Homo sapiens Interferon regulatory factor 6 (IRF6)

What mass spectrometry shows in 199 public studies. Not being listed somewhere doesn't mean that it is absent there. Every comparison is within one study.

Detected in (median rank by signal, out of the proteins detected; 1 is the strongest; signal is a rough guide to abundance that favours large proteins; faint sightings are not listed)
- bronchial epithelial cells (Homo sapiens with Severe acute respiratory syndrome-related coronavirus)	#420 of 5400 (1 study)
- bronchial epithelial cells (Homo sapiens with Severe acute respiratory syndrome coronavirus 2)	#470 of 5400 (1 study)
- H292 cells	#340 of 1700 (1 study)
- OKF6/TERT1 cells	#600 of 4100 (1 study)
- urothelial cells	#820 of 7500 (1 study)
- urothelial cells (Homo sapiens with BK polyomavirus)	#820 of 7500 (1 study)
- HaCaT cells	#650 of 3900 (7 studies, 550 to 1700)
- epidermal keratinocytes	#560 of 2600 (2 studies, 350 to 760)
- limbal epithelial stem cells	#710 of 4100 (1 study)
- skin tumor	#940 of 6500 (1 study)
- BxPC-3 cells	#710 of 3300 (3 studies, 690 to 940)
- skin organoid epidermis	#1100 of 7100 (1 study)
- cultured breast cell line	#1100 of 6900 (1 study)
- organotypic epidermis	#1200 of 6700 (1 study)
- epidermis of skin equivalent	#890 of 3700 (1 study)
- COR-L24 cells	#1400 of 8500 (1 study)
- keratinocytes	#970 of 4100 (6 studies, 670 to 1700)
- NCI-H292 cells	#680 of 2000 (1 study)
- RT-112 cells	#770 of 2600 (1 study)
- HaCaT cells (Homo sapiens with Human alphaherpesvirus 1)	#1200 of 5800 (1 study)
- mammary xenograft tumor (Homo sapiens with Mus musculus)	#1500 of 8100 (1 study)
- N/TERT keratinocytes	#1200 of 4700 (1 study)
- NCI-H660 cells	#1800 of 9500 (1 study)
- HGEK-16 gingival keratinocytes (Homo sapiens with Aggregatibacter actinomycetemcomitans)	#1100 of 3300 (1 study)
- bronchial epithelial cells	#1300 of 4600 (2 studies, 420 to 2200)
- MCF10A cells	#1500 of 5600 (9 studies, middle half 1200 to 1600)
- epidermis	#980 of 2200 (2 studies, 880 to 1100)
- SCaBER cells	#1500 of 5400 (1 study)
- 2-cell embryo	#1700 of 6100 (1 study)
- HCC1937 cells	#1500 of 4100 (1 study)
- HGEK-16 gingival keratinocytes (Homo sapiens with Aggregatibacter aphrophilus)	#1300 of 3300 (1 study)
- KM12L4a cells	#1800 of 5600 (1 study)
- HGEK-16 gingival keratinocytes (Homo sapiens with Aggregatibacter aphrophilus with Aggregatibacter actinomycetemcomitans)	#1400 of 3300 (1 study)
- prostate cancer organoids	#2000 of 7100 (1 study)
- nasal epithelium ALI culture	#1600 of 4300 (1 study)
- enteroids	#2000 of 6300 (1 study)
- A431 cells	#2000 of 6200 (4 studies, 960 to 4300)
- colon goblet cells	#2100 of 6800 (1 study)
- MDA-MB-415 cells	#1600 of 4000 (1 study)
- esophageal epithelium	#1300 of 2500 (1 study)
- SCC13 cells	#1700 of 4400 (1 study)
- nasal epithelium ALI culture (Homo sapiens with Severe acute respiratory syndrome coronavirus 2)	#1700 of 4300 (1 study)
- craniopharyngioma	#1900 of 5300 (1 study)
- head and neck squamous cell carcinoma tumor	#2500 of 9200 (1 study)
- LNCaP cells	#2100 of 6100 (4 studies, 1100 to 3700)
- mammary epithelial and breast cancer cell lines	#1800 of 4300 (1 study)
- GP2d cells	#2100 of 6200 (1 study)
- colon organoids	#2000 of 5400 (2 studies, 480 to 3500)
- HGEK-16 gingival keratinocytes	#1500 of 3100 (1 study)
- germinal vesicle oocytes	#2200 of 6000 (1 study)
- tumor interstitial fluid	#1400 of 2200 (1 study)
- KYSE-270 cells	#2700 of 8300 (1 study)
- NCI-H1568 cells	#2500 of 7200 (1 study)
- HBEC3-KT cells	#2100 of 4600 (1 study)
- Purkinje cells	#1800 of 3400 (1 study)
- esophagus	#2100 of 4700 (2 studies, 1900 to 2400)
- tear fluid	#1700 of 3100 (4 studies, 1500 to 2000)
- choroid plexus organoids	#2500 of 6300 (1 study)
- breast tumor	#2300 of 5400 (2 studies, 2300 to 2400)
- EBC-1 cells	#2800 of 7100 (1 study)
- skin	#2000 of 3700 (5 studies, 1700 to 2800)
- JSQ-3 cells	#1900 of 3300 (1 study)
- prostate cancer cells	#3100 of 8400 (2 studies, 1700 to 4500)
- intestinal epithelial cell monolayers	#2500 of 5500 (1 study)
- SQ20B cells	#2000 of 3200 (1 study)
- AGS cells	#2500 of 5300 (3 studies, 2200 to 5300)
- SW1463 cells	#3300 of 8600 (1 study)
- LS1034 cells	#3200 of 7900 (1 study)
- cerebellum	#2000 of 3300 (1 study)
- KM12C cells	#3000 of 6800 (1 study)
- transplanted colon organoids	#2600 of 4700 (1 study)
- A431/CCKBR cells	#2200 of 3500 (1 study)
- pancreas	#3000 of 6200 (1 study)
- sperm	#2700 of 5000 (3 studies, 1600 to 2900)
- colorectal cancer organoids	#3000 of 6300 (2 studies, 2000 to 4000)
- SW1990 cells	#3200 of 7000 (1 study)
- KM12 cells	#2600 of 4300 (1 study)
- embryonic stem cells	#3300 of 7000 (2 studies, 1800 to 4800)
- KM12SM cells	#3200 of 6700 (1 study)
- colon mucosa	#2600 of 4100 (2 studies, 2100 to 3100)
- imBMEP-A cells	#2400 of 3500 (1 study)
- colorectal tumor	#4100 of 10000 (1 study)
- pancreatic duct-like organoids	#3000 of 5200 (2 studies, 1700 to 4200)
- urothelial tumoroids	#2600 of 3800 (1 study)
- HT-29 cells	#4100 of 9400 (2 studies, 4000 to 4200)
- exocrine pancreas	#3500 of 6700 (1 study)
- oral squamous cell carcinoma	#2900 of 4600 (1 study)
- Caco-2 cells	#3300 of 6000 (2 studies, 2500 to 4200)
- jejunal enterocytes	#3400 of 6200 (1 study)
- liver spheroids	#3400 of 5900 (1 study)
- LNCaP AI cells	#3600 of 6700 (1 study)
- hepatocytes	#2800 of 4100 (1 study)
- jejunal mucosa	#3600 of 6400 (1 study)
- trophoblast stem cells	#2900 of 4400 (1 study)
- T47D cells	#3400 of 5700 (4 studies, 1700 to 3500)
- BT-474 cells	#3500 of 6100 (3 studies, 3300 to 4400)
- breast	#3700 of 6600 (2 studies, 3600 to 3800)
- colon	#3400 of 5600 (2 studies, 2900 to 3900)
- pancreatic tumor	#4200 of 8200 (2 studies, 3500 to 4900)
- trophectoderm-like cells	#4300 of 8600 (1 study)
- SK-BR-3 cells	#3500 of 5600 (1 study)
- pancreatic islets	#3900 of 6900 (1 study)
- jejunal enteroids	#3800 of 6700 (1 study)
- tumor	#3700 of 6200 (1 study)
- MFM223 and MDA-MB-231 cells	#4100 of 6900 (1 study)
- intestinal organoid monolayers (Homo sapiens with microbial community)	#3900 of 6300 (1 study)
- SNU-C5 cells (Homo sapiens with Escherichia coli)	#4700 of 9100 (1 study)
- placenta barrier model	#4100 of 7000 (1 study)
- SNU-C5 cells	#4400 of 8000 (1 study)
- right atrium	#3700 of 5300 (1 study)
- Calu-3 cells (Homo sapiens with Severe acute respiratory syndrome coronavirus 2)	#4400 of 7500 (2 studies, 3900 to 5000)
- colorectal adenoma	#4000 of 6300 (2 studies, 3500 to 4600)
- VCaP cells	#4300 of 7100 (1 study)
- kidney cortex	#4100 of 6200 (1 study)
- kidney tubular epithelial cells	#5100 of 9200 (1 study)
- lung	#5300 of 9800 (2 studies, 4500 to 6000)
- patient-derived tumoroids	#4400 of 6600 (1 study)
- HCT116 cells	#4400 of 6700 (5 studies, 1400 to 7000)
- TT cells	#4900 of 8100 (1 study)
- DLD-1 cells	#5200 of 8900 (3 studies, 3500 to 5700)
- ovarian tumor	#4800 of 7700 (2 studies, 4000 to 5600)
- HEK293 cells	#5100 of 8500 (2 studies, 5000 to 5300)
- H441 cells	#4900 of 7600 (1 study)
- foreskin fibroblasts	#5500 of 8800 (1 study)
- MCF-7 cells	#5000 of 7200 (3 studies, 2600 to 5000)
- PC-3 cells	#5600 of 9000 (1 study)
- induced pluripotent stem cells	#5300 of 8000 (5 studies, 4900 to 5800)
- BT-20 cells	#5400 of 8100 (1 study)
- embryoid bodies	#6000 of 9500 (1 study)
- LS180 cells	#7000 of 11000 (1 study)
- Huh7 cells	#7200 of 11000 (1 study)
- MDA-MB-468 cells	#7300 of 11000 (1 study)

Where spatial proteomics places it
- cytosol	NCI-H2009 cells

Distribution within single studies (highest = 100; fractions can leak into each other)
- esophagus cancer cell lines 100, stomach cancer cell lines 53, upper aerodigestive tract cancer cell lines 51, prostate cancer cell lines 47, down to central nervous system cancer cell lines 6
- HCC1569 cells 100, HCC1954 cells 79, HCC1937 cells 70, SK-BR-3 cells 49, down to BT-549 cells 22
- HCC1143 cells 100, HCC38 cells 78, T47D cells 77, HCC1419 cells 61, down to CAL-51 cells 22
- HCC1937 cells 100, SUM185PE cells 100, MDA-MB-453 cells 83, HCC1599 cells 67, down to MDA-MB-231 cells 37
- COR-L24 cells 100, KYSE-270 cells 36, TT cells 9
- A431 cells 100, MCF7 cells 5
- SW1990 cells 100, Panc 10.05 cells 20, HPAC cells 11
- MCF10A cells 100, MDA-MB-231 cells 2, BT-549 cells 1

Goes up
- triple-negative breast tumor vs matched adjacent non-tumor tissue, in surgically resected breast tissue from patients with triple-negative breast cancer: 3.1x (n=9)
- differentiated cells vs stem cells, in differentiated epithelial cells of human colon organoids grown in vitro vs stem cells of human colon organoids grown in vitro: 1.7x (n=3)
- 1% O2 vs 20% O2 for 7 days, in primary human coronary artery endothelial cells cultured for 7 days: quantified only in 1% O2 (n=5)
- neoplastic parenchyma vs histologically healthy acinar parenchyma, in microdissected parenchymal regions of pancreas from pancreatic ductal adenocarcinoma patients: 1.8x (n=9)
- UVA irradiation (24 h) vs unirradiated, in human HaCaT keratinocyte cell line: 1.9x (n=5)
- BRG1 knockout after 8 months vs early time point, in human HCT116 colorectal cancer cells: 1.3x (n=2)
- ATP5F1B knockout vs wild type, in human HEK293 cells: quantified only in ATP5F1B KO (n=3)
- 14 days on 2D polystyrene vs day 0, in CD34-positive hematopoietic stem cells from mobilized peripheral blood of healthy donors, expanded in vitro: 2.4x (n=4)
- day 1 vs day 0 of neuronal differentiation, in H9 human embryonic stem cells differentiating into induced neurons by NGN2 induction: 1.4x (n=2)
- day 60 vs day 5 of maturation, cTnC D65A mutant, in human iPSC-derived cardiomyocytes: 5.5x (n=3)
- day 17 of differentiation vs day 0, in human induced pluripotent stem cells differentiated into keratinocytes in culture: 13x (n=5)
- LPS (24 h) vs unstimulated, in human iPSC-derived macrophages (KOLF2 line) differentiated in culture: 2.2x (n=3)
- day 21 of differentiation vs day 0 iPSCs, in human Ff-I01 iPSCs differentiated into hepatocyte-like cells in 2D culture: 1.6x (n=3)
- hepatocellular carcinoma tumor vs adjacent non-tumor tissue, in liver tissue from patients with hepatocellular carcinoma: 3.1x (n=124)
- 10 nM R1881 vs ethanol vehicle, in human LNCaP cells grown in charcoal-stripped serum medium: 1.6x (n=3)
- compound T (48 h) vs DMSO, in human LNCaP cells: 1.6x (n=3)
- squamous cell carcinoma vs adenocarcinoma, in early-stage non-small cell lung cancer tumours: 2.6x (n=32)
- day 59 duct-like organoids vs day 13 pancreatic progenitors, in pancreatic cells differentiated in vitro from human embryonic stem cell line HUES8: 2.5x (n=3)
- compound T (48 h) vs DMSO, in human PC3 cells: 2.4x (n=3)
- hypoxia vs normoxia, both at pH 7.4, in human SW1222 colorectal cancer cells: 1.7x (n=3)
- 2% DMSO vs N2B27 medium without DMSO, in human naive pluripotent stem cells differentiated in 2D culture toward trophectoderm: 1.9x

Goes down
- 22Rv1 prostate cancer cells vs benign RWPE-1 cells, both in MEM, in human 22Rv1 prostate cancer cells vs human RWPE-1 benign prostate epithelial cells: 3x (n=3)
- BT-549 triple-negative breast cancer cells vs non-tumorigenic MCF-10A cells, in human BT-549 breast cancer cells vs human MCF-10A breast epithelial cells: 60x (n=9)
- embryoid bodies vs iPSCs, in embryoid bodies differentiated from human hi12 iPSCs vs human hi12 induced pluripotent stem cells: 3.7x (n=3)
- embryoid body differentiation vs undifferentiated stem cells, in embryoid bodies differentiated from human H9 embryonic stem cells vs human H9 embryonic stem cells: 1.4x (n=3)
- invasive carcinoma vs FOXJ1-negative epithelium, in laser-microdissected epithelial cells from human fallopian tube lesions and high-grade serous carcinoma: 1.8x (n=6)
- gefitinib-resistant HCC827/GR vs parental HCC827, in human HCC827 lung adenocarcinoma cells: 2.6x (n=3)
- CSC-enriched spheroids in serum-free 3D culture vs adherent parental cells in serum-containing medium, in human HCT116 colorectal cancer cells: 3.7x (n=3)
- 25 µM mitragynine (24 h) vs DMSO vehicle, in human HT-29 colorectal adenocarcinoma cells: 1.8x (n=5)
- replicative senescent vs proliferative, in NP-40-insoluble fraction of human IMR90 lung fibroblasts: 4.3x (n=4)
- replicative senescent vs proliferative, both ATP-supplemented, in NP-40-insoluble fraction of human IMR90 lung fibroblasts: 5.5x (n=4)
- replicative senescent vs proliferative, in NP-40-soluble fraction of human IMR90 lung fibroblasts: quantified only in Proliferative (n=4)
- replicative senescent vs proliferative, both ATP-supplemented, in NP-40-soluble fraction of human IMR90 lung fibroblasts: quantified only in Proliferative ATP (n=4)
- replicative senescent vs proliferative, in total lysate of human IMR90 lung fibroblasts: 3.5x (n=4)
- Inflachromene (5 days) vs untreated, in proliferative early-passage human IMR90 lung fibroblasts: quantified only in untreated (n=3)
- DMAG-17 (3 days) vs untreated, in proliferative early-passage human IMR90 lung fibroblasts: 1.6x (n=3)
- serum starvation (0.01% FBS, 1 day) vs complete medium, in proliferative early-passage human IMR90 lung fibroblasts: 3.8x (n=3)
- replicative senescent vs proliferative cells, in human IMR90 lung fibroblasts: 4.8x (n=4)
- replicative senescence vs proliferative cells, in human IMR90 lung fibroblasts: 2.4x (n=4)
- replicative senescence vs proliferative, in human IMR90 lung fibroblasts: 2.9x (n=4)
- replicative senescence vs proliferative, both treated with 8 uM Bortezomib for 4 h, in human IMR90 lung fibroblasts: 2.9x (n=4)
- day 2 vs day 0 of neuronal differentiation, in H9 human embryonic stem cells differentiating into induced neurons by NGN2 induction: 1.5x (n=2)
- day 4 vs day 0 of neuronal differentiation, in H9 human embryonic stem cells differentiating into induced neurons by NGN2 induction: 4.9x (n=2)
- day 6 vs day 0 of neuronal differentiation, in H9 human embryonic stem cells differentiating into induced neurons by NGN2 induction: 12x (n=2)
- day 8 vs day 0 of neuronal differentiation, in H9 human embryonic stem cells differentiating into induced neurons by NGN2 induction: 11x (n=2); this study has 2 more such comparisons
- day 3 of neuronal differentiation vs undifferentiated iPSCs, in human KOLF2.1J iPSCs differentiated into neurons in culture: quantified only in day 0 (n=5)
- day 7 of neuronal differentiation vs undifferentiated iPSCs, in human KOLF2.1J iPSCs differentiated into neurons in culture: quantified only in day 0 (n=5)
- day 10 of neuronal differentiation vs undifferentiated iPSCs, in human KOLF2.1J iPSCs differentiated into neurons in culture: quantified only in day 0 (n=5)
- day 14 of neuronal differentiation vs undifferentiated iPSCs, in human KOLF2.1J iPSCs differentiated into neurons in culture: quantified only in day 0 (n=5)
- day 21 of neuronal differentiation vs undifferentiated iPSCs, in human KOLF2.1J iPSCs differentiated into neurons in culture: quantified only in day 0 (n=5)
- LNCaP prostate cancer cells vs benign RWPE-1 cells, both in MEM, in human LNCaP prostate cancer cells vs human RWPE-1 benign prostate epithelial cells: 1.9x (n=3)
- lung adenocarcinoma vs squamous cell carcinoma, in formalin-fixed paraffin-embedded non-small cell lung cancer tissue: 3.4x (n=14)
- TGF-β1 (10 days) vs untreated, in human MCF10A cells: 1.8x (n=2)
- long-term estrogen-deprived (LTED) vs parental, both serum-starved and unstimulated, in human MCF7 breast cancer cells: 1.5x (n=3)
- tamoxifen-resistant (TAMR) vs parental, both serum-starved and unstimulated, in human MCF7 breast cancer cells: 3.1x (n=3)
- tamoxifen-resistant (TAMR) cells with 4-hydroxytamoxifen vs parental cells in normal medium, in human MCF7 breast cancer cells: 2.3x (n=3)
- MDA-MB-231 triple-negative breast cancer cells vs non-tumorigenic MCF-10A cells, in human MDA-MB-231 breast cancer cells vs human MCF-10A breast epithelial cells: 44x (n=9)
- WEHI-092 (6 h) vs DMSO, in human MDA-MB-231 breast cancer cells: quantified only in control 6 h (n=5)
- 5 uM brequinar (24 h) vs DMSO, in human PaTu-8902 pancreatic cancer cells: 1.3x (n=3)
- PC3 prostate cancer cells vs benign RWPE-1 cells, both in MEM, in human PC3 prostate cancer cells vs human RWPE-1 benign prostate epithelial cells: 8.9x (n=3)
- signet ring carcinoma cells vs non-cancerous epithelial cells, in laser-microdissected cells from formalin-fixed prostate tissue of a patient with signet ring cell carcinoma: 1.9x (n=3)
- differentiated vs undifferentiated, wild type, in human SH-SY5Y neuroblastoma cells: quantified only in Undiff WT (n=3)
- FT671 vs DMSO, undifferentiated, in human SH-SY5Y neuroblastoma cells: 3.3x (n=3)
- SW620 vs SW480 cells, in human SW620 colorectal adenocarcinoma cells vs human SW480 colorectal adenocarcinoma cells: 1.6x (n=3)
- 1 mM glyoxal (48 h) vs untreated, in primary human umbilical vein endothelial cells (HUVEC): 1.9x (n=4)

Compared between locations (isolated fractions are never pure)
- cultured fibroblasts vs cultured keratinocytes, in Homo sapiens: quantified only in keratinocytes (n=5)
- foreskin fibroblasts vs HS980 embryonic stem cells, in Homo sapiens: 1.3x lower (n=3)

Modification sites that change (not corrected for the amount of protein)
- S413 phosphorylation (O14896): 10% serum (10 min) vs untreated, in human HaCaT cells: 5x higher (n=4)
- S424 phosphorylation (O14896): hypoxia and glucose deprivation vs normoxia and glucose-replete, in human 5637 bladder cancer cells: 2.8x lower (n=3)
- S424 phosphorylation (O14896): 10% serum (10 min) vs untreated, in human BT-474 cells: 250x higher (n=4)
- S424 phosphorylation (O14896): 10% serum (10 min) vs untreated, in human DLD-1 cells: 2x higher (n=4)
- S424 phosphorylation (O14896): 10% serum (10 min) vs untreated, in human HaCaT cells: 13x higher (n=4)
- S424 phosphorylation (O14896): Salmonella infection (2 h) vs uninfected, in human HCT116 cells: 2.1x lower (n=3)
- S424 phosphorylation (O14896): Salmonella infection for 2 h vs 30 min, in human HCT116 cells: 2.4x lower (n=3)